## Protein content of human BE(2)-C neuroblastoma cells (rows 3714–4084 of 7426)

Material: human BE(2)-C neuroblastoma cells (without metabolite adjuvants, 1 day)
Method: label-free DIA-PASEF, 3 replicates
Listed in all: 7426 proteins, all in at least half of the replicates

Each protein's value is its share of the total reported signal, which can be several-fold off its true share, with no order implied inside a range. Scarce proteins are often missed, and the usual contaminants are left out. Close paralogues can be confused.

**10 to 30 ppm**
Gene name,Accession
AACS,Q86V21
AAMP,Q13685
AAR2,Q9Y312
ABHD16A,O95870
ACAD10,Q6JQN1
ACADS,P16219
ACYP1,P07311
ADAM17,P78536
AFAP1,Q8N556
AFF4,Q9UHB7
AK4,P27144
AKAP17A,Q02040
AKT3,Q9Y243
ANAPC4,Q9UJX5
ANAPC5,Q9UJX4
ANKFY1,Q9P2R3
ANKHD1,Q8IWZ3
ANKZF1,Q9H8Y5
ANLN,Q9NQW6
APPL1,Q9UKG1
ARFGAP3,Q9NP61
ARHGAP35,Q9NRY4
ARL2BP,Q9Y2Y0
ARMC8,Q8IUR7
ASB6,Q9NWX5
ASCC1,Q8N9N2
ASDURF,L0R819
ASF1A,Q9Y294
ATG9A,Q7Z3C6
ATP5PF,P18859
AURKA,O14965
B3GAT3,O94766
B4GAT1,O43505
BABAM1,Q9NWV8
BAG1,Q99933
BAG5,Q9UL15
BAK1,Q16611
BIN1,O00499
BIRC6,Q9NR09
BORCS5,Q969J3
BTAF1,O14981
C2CD5,Q86YS7
C5orf22,Q49AR2
CARMIL2,Q6F5E8
CASK,O14936
CCDC85C,A6NKD9
CCND1,P24385
CDC45,O75419
CDCA8,Q53HL2
CDK12,Q9NYV4
CDK5RAP1,Q96SZ6
CDKN2AIP,Q9NXV6
CENPF,P49454
CENPM,Q9NSP4
CHD2,O14647
CHD7,Q9P2D1
CHMP3,Q9Y3E7
CHMP4A,Q9BY43
CHPF2,Q9P2E5
CIZ1,Q9ULV3
CLDND1,Q9NY35
CLN5,O75503
CLU,P10909
CNOT2,Q9NZN8
COA7,Q96BR5
COG7,P83436
CPVL,Q9H3G5
CRABP2,P29373
CSNK1D,P48730
CSNK1G2,P78368
CTU2,Q2VPK5
DACH2,Q96NX9
DCAF8,Q5TAQ9
DCTN5,Q9BTE1
DCTN6,O00399
DDX55,Q8NHQ9
DENND4C,Q5VZ89
DHRS4,Q9BTZ2
DHX8,Q14562
DMXL2,Q8TDJ6
DNAJC17,Q9NVM6
DNAJC30,Q96LL9
DNLZ,Q5SXM8
DNMT3B,Q9UBC3
DPM3,Q9P2X0
DST,Q03001
DVL3,Q92997
ECD,O95905
EEF1AKMT4,P0DPD7
EFL1,Q7Z2Z2
EFNA5,P52803
ELOVL1,Q9BW60
EMC10,Q5UCC4
EOGT,Q5NDL2
ESYT2,A0FGR8
EXOC1,Q9NV70
EXOC3,O60645
EXOC5,O00471
EXOC7,Q9UPT5
FAIM,Q9NVQ4
FAM120B,Q96EK7
FAM20B,O75063
FAM210A,Q96ND0
FAR2,Q96K12
FDXR,P22570
GAB2,Q9UQC2
GCLM,P48507
GEMIN2,O14893
GHDC,Q8N2G8
GLE1,Q53GS7
GMPPA,Q96IJ6
GOLGA2,Q08379
GOLM2,Q6P4E1
GPR107,Q5VW38
GPR89A,B7ZAQ6
GPRIN1,Q7Z2K8
GPX4,P36969
GTF2A1,P52655
GTPBP3,Q969Y2
GTPBP6,O43824
HEATR3,Q7Z4Q2
HERC2,O95714
HS1BP3,Q53T59
HSPA2,P54652
HTT,P42858
IGBP1,P78318
IKBIP,Q70UQ0
ILK,Q13418
INTS5,Q6P9B9
INTS8,Q75QN2
ITCH,Q96J02
ITGAV,P06756
ITSN1,Q15811
JAM2,P57087
KCTD5,Q9NXV2
KDELR2,P33947
KDSR,Q06136
KEAP1,Q14145
KIAA1143,Q96AT1
KIAA1549,Q9HCM3
KIF26B,Q2KJY2
KIFC1,Q9BW19
LCP1,P13796
LDB1,Q86U70
LENG8,Q96PV6
LEO1,Q8WVC0
LIMS1,P48059
LMAN2L,Q9H0V9
LPIN2,Q92539
LRCH2,Q5VUJ6
LRRC8A,Q8IWT6
LRSAM1,Q6UWE0
LSM14B,Q9BX40
LYRM2,Q9NU23
MAN2C1,Q9NTJ4
MAPK9,P45984
MASTL,Q96GX5
MBOAT2,Q6ZWT7
MCC,P23508
MCM3AP,O60318
MCRS1,Q96EZ8
MECR,Q9BV79
MED14,O60244
MED25,Q71SY5
MICOS13,Q5XKP0
MLLT1,Q03111
MMTAG2,Q9BU76
MOSPD2,Q8NHP6
MOV10,Q9HCE1
MPHOSPH6,Q99547
MRPL33,O75394
MSTO1,Q9BUK6
MTCL2,O94964
MTFR1,Q15390
MTIF2,P46199
MVB12A,Q96EY5
MYCBP2,O75592
MYCN,P04198
MYL6B,P14649
NAA16,Q6N069
NAB2,Q15742
NACC1,Q96RE7
NAGK,Q9UJ70
NAGLU,P54802
NAPB,Q9H115
NAPG,Q99747
NAXD,Q8IW45
NCAPD3,P42695
NCBP2AS2,Q69YL0
NCBP3,Q53F19
NCDN,Q9UBB6
NCOA7,Q8NI08
NDUFAF6,Q330K2
NDUFS6,O75380
NEDD4,P46934
NEDD4L,Q96PU5
NIBAN2,Q96TA1
NIT1,Q86X76
NOB1,Q9ULX3
NRBP1,Q9UHY1
NRDE2,Q9H7Z3
NRF1,Q16656
NSD2,O96028
NSD3,Q9BZ95
NT5C2,P49902
NUMBL,Q9Y6R0
OBSL1,O75147
ORC5,O43913
OTULINL,Q9NUU6
OXSM,Q9NWU1
P4HTM,Q9NXG6
PAK1,Q13153
PATL1,Q86TB9
PAXBP1,Q9Y5B6
PCDH1,Q08174
PCLAF,Q15004
PCTP,Q9UKL6
PDCD2,Q16342
PDCL,Q13371
PDCL3,Q9H2J4
PDZD11,Q5EBL8
PHF10,Q8WUB8
PHF2,O75151
PHF3,Q92576
PHKB,Q93100
PIGO,Q8TEQ8
PIP4K2B,P78356
PIP4K2C,Q8TBX8
PKN1,Q16512
PLIN3,O60664
POLA1,P09884
POLB,P06746
POLG2,Q9UHN1
POLR2I,P36954
POLR3A,O14802
POLR3F,Q9H1D9
POP4,O95707
PPIG,Q13427
PPIL2,Q13356
PPIP5K2,O43314
PPM1F,P49593
PRNP,P04156
PROS1,P07225
PRPF39,Q86UA1
PSME3IP1,Q9GZU8
PTRH1,Q86Y79
PTRHD1,Q6GMV3
PURB,Q96QR8
R3HCC1,Q9Y3T6
RABIF,P47224
RALGAPB,Q86X10
RANBP9,Q96S59
RARS2,Q5T160
RBMX2,Q9Y388
RBMXL1,Q96E39
RCOR2,Q8IZ40
REPS1,Q96D71
RETSAT,Q6NUM9
RFTN1,Q14699
RHBDD1,Q8TEB9
RNF114,Q9Y508
RPAP1,Q9BWH6
RPH3A,Q9Y2J0
RPRD2,Q5VT52
RPS27L,Q71UM5
RRAGC,Q9HB90
RRP36,Q96EU6
RTF2,Q9BY42
RTL1,A6NKG5
RUFY2,Q8WXA3
SACS,Q9NZJ4
SCFD2,Q8WU76
SCLY,Q96I15
SDC2,P34741
SDE2,Q6IQ49
SEPTIN3,Q9UH03
SERINC1,Q9NRX5
SHCBP1,Q8NEM2
SHOC2,Q9UQ13
SIPA1,Q96FS4
SLC10A4,Q96EP9
SLC12A9,Q9BXP2
SLC18A1,P54219
SLC25A25,Q6KCM7
SLC39A6,Q13433
SMAD1,Q15797
SMAD4,Q13485
SNIP1,Q8TAD8
SNX9,Q9Y5X1
SOAT1,P35610
SORCS1,Q8WY21
SPATS2,Q86XZ4
SPG7,Q9UQ90
SPIRE1,Q08AE8
SQSTM1,Q13501
SRGAP1,Q7Z6B7
SRSF12,Q8WXF0
SSBP3,Q9BWW4
STEEP1,Q9H5V9
STK11IP,Q8N1F8
STK26,Q9P289
STK39,Q9UEW8
STRN4,Q9NRL3
STX17,P56962
SUDS3,Q9H7L9
SUZ12,Q15022
SVIL,O95425
TAF9,Q16594
TANC2,Q9HCD6
TBC1D10B,Q4KMP7
TBK1,Q9UHD2
TBPL1,P62380
TCF20,Q9UGU0
TDRD3,Q9H7E2
TEX264,Q9Y6I9
THBS1,P07996
TK1,P04183
TLE1,Q04724
TLK2,Q86UE8
TM2D3,Q9BRN9
TM7SF2,O76062
TM9SF1,O15321
TMEM115,Q12893
TMEM126B,Q8IUX1
TMEM209,Q96SK2
TOM1,O60784
TOR1B,O14657
TOR3A,Q9H497
TRAF2,Q12933
TRAPPC4,Q9Y296
TRIM27,P14373
TRIO,O75962
TRIP4,Q15650
TRMU,O75648
TRUB2,O95900
TTC4,O95801
TTC5,Q8N0Z6
TUSC3,Q13454
TXLNG,Q9NUQ3
UBE4A,Q14139
UBN2,Q6ZU65
UBR1,Q8IWV7
UBXN4,Q92575
UTP23,Q9BRU9
VAC14,Q08AM6
VPS13C,Q709C8
VPS18,Q9P253
VPS33B,Q9H267
VPS39,Q96JC1
VPS51,Q9UID3
WARS2,Q9UGM6
WDFY1,Q8IWB7
WDFY3,Q8IZQ1
WDR48,Q8TAF3
WDR89,Q96FK6
XRCC4,Q13426
XRN1,Q8IZH2
YRDC,Q86U90
YY1,P25490
ZC3H11B,A0A1B0GTU1
ZFC3H1,O60293
ZKSCAN1,P17029
ZMAT2,Q96NC0
ZMYM4,Q5VZL5
ZNF22,P17026
ZNF24,P17028
ZNF512B,Q96KM6
ZNF532,Q9HCE3
ZNF579,Q8NAF0
ZNF622,Q969S3
ZNRD2,O60232